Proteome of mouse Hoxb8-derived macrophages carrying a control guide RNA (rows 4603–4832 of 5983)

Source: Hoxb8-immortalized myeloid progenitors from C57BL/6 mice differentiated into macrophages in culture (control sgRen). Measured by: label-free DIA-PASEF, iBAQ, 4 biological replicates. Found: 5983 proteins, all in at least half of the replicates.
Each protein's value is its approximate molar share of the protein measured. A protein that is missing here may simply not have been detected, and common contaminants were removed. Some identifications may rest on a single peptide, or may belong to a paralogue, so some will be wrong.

Dtd1 (D-aminoacyl-tRNA deacylase 1) [Q9DD18]  5.9 ppm
Tmem177 (Transmembrane protein 177) [Q8BPE4]  5.8 ppm
Nhsl3 (NHS-like protein 3) [A2A7S8]  5.8 ppm
Kif15 (Kinesin-like protein KIF15) [Q6P9L6]  5.8 ppm
Cnnm2 (Metal transporter CNNM2) [Q3TWN3]  5.8 ppm
Q9CWU4 (UPF0690 protein C1orf52 homolog)  5.8 ppm
Sde2 (Splicing regulator SDE2) [Q8K1J5]  5.8 ppm
Chd1 (Chromodomain-helicase-DNA-binding protein 1) [P40201]  5.8 ppm
Cactin (Splicing factor Cactin) [Q9CS00]  5.8 ppm
Dpy19l1 (Protein C-mannosyl-transferase DPY19L1) [A6X919]  5.8 ppm
Jund (Transcription factor JunD) [P15066]  5.8 ppm
Prkrip1 (PRKR-interacting protein 1) [Q9CWV6]  5.8 ppm
Pom121 (Nuclear envelope pore membrane protein POM 121) [Q8K3Z9]  5.8 ppm
Fbxo28 (F-box only protein 28) [Q8BIG4]  5.8 ppm
Lrrc14 (Leucine-rich repeat-containing protein 14) [Q8VC16]  5.8 ppm
Med21 (Mediator of RNA polymerase II transcription subunit 21) [Q9CQ39]  5.8 ppm
Pex16 (Peroxisomal membrane protein PEX16) [Q91XC9]  5.8 ppm
Tarbp1 (tRNA (guanosine(18)-2'-O)-methyltransferase TARBP1) [E9Q368]  5.8 ppm
Rnf220 (Ring finger protein 220) [Q9D4L6]  5.7 ppm
Racgap1 (Rac GTPase-activating protein 1) [Q9WVM1]  5.7 ppm
Slc9a9 (Sodium/hydrogen exchanger 9) [Q8BZ00]  5.7 ppm
Rab11a (Ras-related protein Rab-11A) [P62492]  5.7 ppm
Hdac4 (Histone deacetylase 4) [Q6NZM9]  5.7 ppm
Dxo (Decapping nuclease) [A0A0R4J288]  5.7 ppm
Ap4e1 (AP-4 complex subunit epsilon-1) [Q80V94]  5.7 ppm
Dennd1c (DENN domain-containing protein 1C) [Q8CFK6]  5.7 ppm
Ncaph2 (Condensin-2 complex subunit H2) [Q8BSP2]  5.7 ppm
Slc25a25 (Mitochondrial adenyl nucleotide antiporter SLC25A25) [A2ASZ8]  5.7 ppm
Tent2 (Poly(A) RNA polymerase GLD2) [Q91YI6]  5.7 ppm
Raet1d (Retinoic acid early-inducible protein 1-delta) [Q9JI58]  5.7 ppm
Aar2 (Protein AAR2 homolog) [Q9D2V5]  5.7 ppm
Birc5 (Baculoviral IAP repeat-containing protein 5) [O70201]  5.7 ppm
Pdcd2l (Programmed cell death protein 2-like) [Q8C5N5]  5.6 ppm
Wdr54 (WD repeat-containing protein 54) [Q9R0D8]  5.6 ppm
Mgrn1 (E3 ubiquitin-protein ligase MGRN1) [Q9D074]  5.6 ppm
Tst (Thiosulfate sulfurtransferase) [P52196]  5.6 ppm
Setd1a (Histone-lysine N-methyltransferase SETD1A) [E9PYH6]  5.6 ppm
Tsc22d3 (TSC22 domain family protein 3) [Q9Z2S7]  5.6 ppm
Naa80 (N-alpha-acetyltransferase 80) [Q9R123]  5.6 ppm
Pik3r2 (Phosphatidylinositol 3-kinase regulatory subunit beta) [O08908]  5.6 ppm
Kif13a (Kinesin family member 13A) [F8VQ75]  5.6 ppm
Naa16 (N-alpha-acetyltransferase 16, NatA auxiliary subunit) [Q9DBB4]  5.6 ppm
Entpd7 (Ectonucleoside triphosphate diphosphohydrolase 7) [Q3TCT4]  5.6 ppm
Pcmtd1 (Protein-L-isoaspartate O-methyltransferase domain-containing protein 1) [P59913]  5.6 ppm
Atxn1l (Ataxin-1-like) [P0C7T6]  5.6 ppm
Mgat5 (Alpha-1,6-mannosylglycoprotein 6-beta-N-acetylglucosaminyltransferase A) [Q8R4G6]  5.6 ppm
Nr3c1 (Glucocorticoid receptor) [P06537]  5.6 ppm
Fosl2 (Fos-related antigen 2) [P47930]  5.6 ppm
Hvcn1 (Voltage-gated hydrogen channel 1) [Q3U2S8]  5.6 ppm
Cnep1r1 (Nuclear envelope phosphatase-regulatory subunit 1) [Q3UJ81]  5.5 ppm
Ccdc69 (Coiled-coil domain-containing protein 69) [Q3TCJ8]  5.5 ppm
Mettl15 (12S rRNA N(4)-cytidine methyltransferase METTL15) [Q9DCL4]  5.5 ppm
Znf148 (Zinc finger protein 148) [Q61624]  5.5 ppm
Rell1 (RELT-like protein 1) [Q8K2J7]  5.5 ppm
Mfsd6 (Major facilitator superfamily domain containing 6) [D3Z183]  5.5 ppm
Mtmr14 (Phosphatidylinositol-3,5-bisphosphate 3-phosphatase MTMR14) [Q8VEL2]  5.5 ppm
Abcd4 (Lysosomal cobalamin transporter ABCD4) [O89016]  5.5 ppm
Ripor1 (Rho family-interacting cell polarization regulator 1) [Q68FE6]  5.5 ppm
Tpx2 (Targeting protein for Xklp2) [A2APB8]  5.5 ppm
Urgcp (Up-regulator of cell proliferation) [Q5NCI0]  5.5 ppm
Prcc (Papillary Renal Cell carcinoma (Translocation-associated)) [Q9EQC8]  5.4 ppm
Fam110c (Protein FAM110C) [Q8VE94]  5.4 ppm
Slc25a40 (Mitochondrial glutathione transporter SLC25A40) [Q8BGP6]  5.4 ppm
Galnt3 (Polypeptide N-acetylgalactosaminyltransferase 3) [P70419]  5.4 ppm
Zcchc2 (Zinc finger CCHC domain-containing protein 2) [Q69ZB8]  5.4 ppm
Zyg11b (Protein zyg-11 homolog B) [Q3UFS0]  5.4 ppm
Slc30a1 (Proton-coupled zinc antiporter SLC30A1) [Q60738]  5.4 ppm
Atxn7l3b (Ataxin-7-like protein 3B) [Q3UD01]  5.4 ppm
Zfyve27 (Protrudin) [Q3TXX3]  5.4 ppm
Dph2 (2-(3-amino-3-carboxypropyl)histidine synthase subunit 2) [Q9CR25]  5.4 ppm
E2f4 (Transcription factor E2F4) [Q8R0K9]  5.4 ppm
Ino80e (INO80 complex subunit E) [D3Z3H0]  5.4 ppm
Slc35b4 (Nucleotide sugar transporter SLC35B4) [Q8CIA5]  5.3 ppm
Vnn1 (Pantetheinase) [Q9Z0K8]  5.3 ppm
Map3k4 (Mitogen-activated protein kinase kinase kinase 4) [O08648]  5.3 ppm
Brd7 (Bromodomain-containing protein 7) [O88665]  5.3 ppm
Cenpc (Centromere protein C) [P49452]  5.3 ppm
Tp53bp1 (TP53-binding protein 1) [P70399]  5.3 ppm
Fahd1 (Oxaloacetate tautomerase FAHD1, mitochondrial) [Q8R0F8]  5.3 ppm
Ctif (CBP80/20-dependent translation initiation factor) [E9Q1U6]  5.3 ppm
Tmem135 (Transmembrane protein 135) [Q9CYV5]  5.3 ppm
Fam114a1 (Protein Noxp20) [Q9D281]  5.3 ppm
Shpk (Sedoheptulokinase) [Q9D5J6]  5.3 ppm
Tmem161b (Transmembrane protein 161B) [Q8C2L6]  5.3 ppm
Rbm12b2 (RNA-binding protein 12B-B) [Q66JV4]  5.3 ppm
Taok2 (Serine/threonine-protein kinase TAO2) [Q6ZQ29]  5.3 ppm
Lrrk2 (Leucine-rich repeat serine/threonine-protein kinase 2) [Q5S006]  5.3 ppm
Mllt11 (Protein AF1q) [P97783]  5.3 ppm, detected in 3 of 4
Pop5 (Ribonuclease P/MRP protein subunit POP5) [Q9DB28]  5.3 ppm
Lyst (Lysosomal trafficking regulator) [G5E8Q0]  5.3 ppm
Ctso (Cathepsin O) [Q8BM88]  5.3 ppm
Ralgapa1 (Ral GTPase activating protein, alpha subunit 1) [A0A2I3BRX9]  5.3 ppm
Rnase4 (Ribonuclease 4) [Q8C7E4]  5.3 ppm
Nop14 (Nucleolar protein 14) [Q8R3N1]  5.2 ppm
Rubcn (Run domain Beclin-1-interacting and cysteine-rich domain-containing protein) [Q80U62]  5.2 ppm
Pmf1 (Polyamine-modulated factor 1) [Q9CPV5]  5.2 ppm
Kti12 (Protein KTI12 homolog) [Q9D1R2]  5.2 ppm
Ankrd35 (Ankyrin repeat domain 35) [E9Q9D8]  5.2 ppm
Lrrc58 (Leucine-rich repeat-containing protein 58) [Q3UGP9]  5.2 ppm
Pex13 (Peroxisomal membrane protein PEX13) [Q9D0K1]  5.2 ppm
Vcpkmt (Protein N-lysine methyltransferase METTL21D) [Q8C436]  5.2 ppm
Pitpnc1 (Cytoplasmic phosphatidylinositol transfer protein 1) [Q8K4R4]  5.2 ppm
Herc6 (E3 ISG15--protein ligase Herc6) [F2Z461]  5.2 ppm
Havcr2 (Hepatitis A virus cellular receptor 2 homolog) [Q8VIM0]  5.2 ppm
Abi3 (ABI gene family member 3) [Q8BYZ1]  5.2 ppm
Hps4 (BLOC-3 complex member HPS4) [Q99KG7]  5.2 ppm
Tjap1 (Tight junction-associated protein 1) [Q9DCD5]  5.2 ppm
Sgf29 (SAGA-associated factor 29) [Q9DA08]  5.2 ppm
Alg10b (Dol-P-Glc:Glc(2)Man(9)GlcNAc(2)-PP-Dol alpha-1,2-glucosyltransferase) [Q3UGP8]  5.1 ppm
Ogfrl1 (Opioid growth factor receptor-like protein 1) [Q8VE52]  5.1 ppm
Pdzd8 (PDZ domain-containing protein 8) [B9EJ80]  5.1 ppm
Ttk (Dual specificity protein kinase TTK) [P35761]  5.1 ppm
Agap2 (ArfGAP with GTPase domain, ankyrin repeat and PH domain 2) [A0A5F8MPB7]  5.1 ppm
Lrsam1 (E3 ubiquitin-protein ligase LRSAM1) [Q80ZI6]  5.1 ppm
Atp11c (Phospholipid-transporting ATPase) [E9QKK8]  5.1 ppm
Rab44 (Ras-related protein Rab-44) [Q8CB87]  5.1 ppm
Tdrd3 (Tudor domain-containing protein 3) [Q91W18]  5.1 ppm
Them6 (Protein THEM6) [Q80ZW2]  5.1 ppm
Fpr2 (Formyl peptide receptor 2) [O88536]  5.1 ppm
Med29 (Mediator of RNA polymerase II transcription subunit 29) [Q9DB91]  5.1 ppm
Ep300 (Histone acetyltransferase p300) [B2RWS6]  5.1 ppm
Cdk13 (Cyclin-dependent kinase 13) [Q69ZA1]  5.1 ppm
Hira (Protein HIRA) [Q61666]  5.1 ppm
Urb2 (URB2 ribosome biogenesis 2 homolog (S. cerevisiae)) [E9Q7L1]  5.1 ppm
Nsmaf (Protein FAN) [O35242]  5 ppm
Angel2 (Protein angel homolog 2) [Q8K1C0]  5 ppm
Xpo6 (Exportin-6) [Q924Z6]  5 ppm
Spryd3 (SPRY domain containing 3) [E9Q9B3]  5 ppm
Mettl9 (Protein-L-histidine N-pros-methyltransferase) [Q9EPL4]  5 ppm
Polr3a (DNA-directed RNA polymerase subunit) [B2RXC6]  5 ppm
Tsen54 (tRNA-splicing endonuclease subunit Sen54) [Q8C2A2]  5 ppm
Lpcat4 (Lysophospholipid acyltransferase LPCAT4) [Q6NVG1]  5 ppm
Snapc4 (Small nuclear RNA activating complex, polypeptide 4) [F7D5X7]  5 ppm
Wiz (Widely-interspaced zinc finger motifs) [F6ZBR8]  5 ppm
Nck2 (Cytoplasmic protein NCK2) [O55033]  5 ppm
Camlg (Guided entry of tail-anchored proteins factor CAMLG) [P49070]  5 ppm
Fos (Protein c-Fos) [P01101]  5 ppm
Cep41 (Centrosomal protein of 41 kDa) [Q99NF3]  5 ppm
Cd300ld (CMRF35-like molecule 5) [Q8VCH2]  5 ppm
Sirt1 (NAD-dependent protein deacetylase sirtuin-1) [Q923E4]  5 ppm
Itpr1 (Inositol 1,4,5-trisphosphate-gated calcium channel ITPR1) [P11881]  5 ppm
Ndufaf6 (NADH dehydrogenase (ubiquinone) complex I, assembly factor 6) [A2AIL4]  4.9 ppm
Scaf11 (SR-related CTD-associated factor 11) [E9PZM7]  4.9 ppm
Q8VE95 (UPF0598 protein C8orf82 homolog)  4.9 ppm
Stk38l (Serine/threonine-protein kinase 38-like) [Q7TSE6]  4.9 ppm
Hcfc2 (Host cell factor 2) [Q9D968]  4.9 ppm
Elac1 (Zinc phosphodiesterase ELAC protein 1) [Q8VEB6]  4.9 ppm
Nprl3 (GATOR1 complex protein NPRL3) [Q8VIJ8]  4.9 ppm
Pias4 (E3 SUMO-protein ligase PIAS4) [Q9JM05]  4.9 ppm
Dipk2a (Divergent protein kinase domain 2A) [Q3USZ8]  4.9 ppm
Cemip2 (Cell surface hyaluronidase) [Q5FWI3]  4.9 ppm
Rpl37 (Large ribosomal subunit protein eL37) [Q9D823]  4.9 ppm
Plekhg3 (Pleckstrin homology domain-containing family G member 3) [Q4VAC9]  4.9 ppm
Dnajc16 (DnaJ homolog subfamily C member 16) [Q80TN4]  4.9 ppm
Ptov1 (Prostate tumor-overexpressed gene 1 protein homolog) [Q91VU8]  4.9 ppm
Srbd1 (S1 RNA binding domain 1) [F8WGW3]  4.9 ppm
Rnf185 (E3 ubiquitin-protein ligase RNF185) [Q91YT2]  4.8 ppm
Ankrd52 (Serine/threonine-protein phosphatase 6 regulatory ankyrin repeat subunit C) [Q8BTI7]  4.8 ppm
Ulk3 (Serine/threonine-protein kinase ULK3) [Q3U3Q1]  4.8 ppm
Mettl2 (tRNA N(3)-cytidine methyltransferase METTL2) [Q8BMK1]  4.8 ppm
Cdkal1 (Threonylcarbamoyladenosine tRNA methylthiotransferase) [Q91WE6]  4.8 ppm
Agtpbp1 (Cytosolic carboxypeptidase 1) [Q641K1]  4.8 ppm
Lyset (Lysosomal enzyme trafficking factor) [Q8BH26]  4.8 ppm
Khnyn (Protein KHNYN) [Q80U38]  4.8 ppm
Edem2 (ER degradation-enhancing alpha-mannosidase-like protein 2) [Q8BJT9]  4.8 ppm
Wars2 (Tryptophan--tRNA ligase, mitochondrial) [Q9CYK1]  4.8 ppm
Mvb12b (Multivesicular body subunit 12B) [Q6KAU4]  4.8 ppm
Trmt44 (Probable tRNA (uracil-O(2)-)-methyltransferase) [Q9D2Q2]  4.8 ppm
Cox11 (Cytochrome c oxidase assembly protein COX11, mitochondrial) [Q6P8I6]  4.8 ppm
Rab3a (Ras-related protein Rab-3A) [P63011]  4.8 ppm
Zdhhc5 (Palmitoyltransferase ZDHHC5) [Q8VDZ4]  4.8 ppm
Slfn8 (Schlafen family member 8) [B1ARD8]  4.8 ppm
Sirt4 (NAD-dependent protein lipoamidase sirtuin-4, mitochondrial) [Q8R216]  4.8 ppm
Mt2 (Metallothionein-2) [P02798]  4.8 ppm
Zfyve16 (Zinc finger FYVE domain-containing protein 16) [Q80U44]  4.8 ppm
Tysnd1 (Peroxisomal leader peptide-processing protease) [Q9DBA6]  4.8 ppm
Zdhhc6 (Palmitoyltransferase ZDHHC6) [Q9CPV7]  4.8 ppm
Amacr (Alpha-methylacyl-CoA racemase) [O09174]  4.8 ppm
Oxnad1 (Oxidoreductase NAD-binding domain-containing protein 1) [Q8VE38]  4.8 ppm
Arl5c (ADP-ribosylation factor-like protein 5C) [Q6P068]  4.7 ppm
Wdr73 (Integrator complex assembly factor WDR73) [Q9CWR1]  4.7 ppm
Ccl4 (C-C motif chemokine 4) [P14097]  4.7 ppm
Mdn1 (Midasin) [A2ANY6]  4.7 ppm
Rcan1 (Calcipressin-1) [Q9JHG6]  4.7 ppm
Pusl1 (tRNA pseudouridine synthase-like 1) [A2ADA5]  4.7 ppm
Ubr1 (E3 ubiquitin-protein ligase UBR1) [O70481]  4.7 ppm
Azi2 (5-azacytidine-induced protein 2) [Q9QYP6]  4.7 ppm
Chpf2 (Hexosyltransferase) [Q3UU43]  4.7 ppm
Pabir1 (P2R1A-PPP2R2A-interacting phosphatase regulator 1) [Q9DB52]  4.7 ppm
Serpinb8 (Serpin B8) [O08800]  4.7 ppm
Slc26a2 (Sulfate transporter) [Q62273]  4.7 ppm
Clcn3 (Chloride channel protein) [A0A6Q6Q7B9]  4.7 ppm
Gm28778 (N(6)-L-threonylcarbamoyladenine synthase) [A0A087WSK7]  4.7 ppm
Rmnd1 (Required for meiotic nuclear division protein 1 homolog) [Q8CI78]  4.7 ppm
Fbxl20 (F-box/LRR-repeat protein 20) [Q9CZV8]  4.7 ppm
Pik3ca (Phosphatidylinositol 4,5-bisphosphate 3-kinase catalytic subunit alpha isoform) [P42337]  4.7 ppm
Wrnip1 (ATPase WRNIP1) [Q91XU0]  4.7 ppm
Abcb6 (ATP-binding cassette sub-family B member 6) [Q9DC29]  4.7 ppm
Mafg (Transcription factor MafG) [O54790]  4.7 ppm
Thnsl1 (Threonine synthase-like 1) [Q8BH55]  4.7 ppm
Pak4 (Serine/threonine-protein kinase PAK 4) [Q8BTW9]  4.7 ppm
Spout1 (28S rRNA (uridine-N(3))-methyltransferase) [Q3UHX9]  4.6 ppm
A630001G21Rik (RIKEN cDNA A630001G21 gene) [Q3UTB2]  4.6 ppm
Lrp12 (Low-density lipoprotein receptor-related protein 12) [Q8BUJ9]  4.6 ppm
Carnmt1 (Carnosine N-methyltransferase) [Q80UY1]  4.6 ppm
Fastkd2 (FAST kinase domain-containing protein 2, mitochondrial) [Q922E6]  4.6 ppm
Slc9a7 (Sodium/hydrogen exchanger 7) [Q8BLV3]  4.6 ppm
Phf8 (Histone lysine demethylase PHF8) [Q80TJ7]  4.6 ppm
Rint1 (RAD50-interacting protein 1) [Q8BZ36]  4.6 ppm
Katnal1 (Katanin p60 ATPase-containing subunit A-like 1) [Q8K0T4]  4.6 ppm
Med6 (Mediator of RNA polymerase II transcription subunit 6) [Q921D4]  4.6 ppm
Zcchc4 (rRNA N(6)-adenosine-methyltransferase ZCCHC4) [Q8BKW4]  4.6 ppm
Stk25 (Serine/threonine-protein kinase 25) [Q9Z2W1]  4.6 ppm
Spry2 (Protein sprouty homolog 2) [Q9QXV8]  4.6 ppm
Ncor2 (Nuclear receptor co-repressor 2) [F8VQL9]  4.6 ppm
Naa11 (N-alpha-acetyltransferase 11) [Q3UX61]  4.5 ppm
Itpkb (Kinase) [B2RXC2]  4.5 ppm
Nf2 (Merlin) [P46662]  4.5 ppm
Znf598 (E3 ubiquitin-protein ligase ZNF598) [Q80YR4]  4.5 ppm
Fiz1 (Flt3-interacting zinc finger protein 1) [Q9WTJ4]  4.5 ppm
Spred2 (Sprouty-related, EVH1 domain-containing protein 2) [Q924S7]  4.5 ppm
Poglut3 (Protein O-glucosyltransferase 3) [G5E897]  4.5 ppm
Eif4enif1 (Eukaryotic translation initiation factor 4E transporter) [Q9EST3]  4.5 ppm
Pomk (Protein O-mannose kinase) [Q3TUA9]  4.5 ppm
Fbxo38 (F-box only protein 38) [Q8BMI0]  4.5 ppm
Abhd13 (Protein ABHD13) [Q80UX8]  4.5 ppm
Kat8 (Histone acetyltransferase KAT8) [Q9D1P2]  4.5 ppm
Gcnt1 (Beta-1,3-galactosyl-O-glycosyl-glycoprotein beta-1,6-N-acetylglucosaminyltransferase) [Q09324]  4.5 ppm
Vps13a (Intermembrane lipid transfer protein VPS13A) [Q5H8C4]  4.5 ppm
Chchd4 (Mitochondrial intermembrane space import and assembly protein 40) [Q8VEA4]  4.4 ppm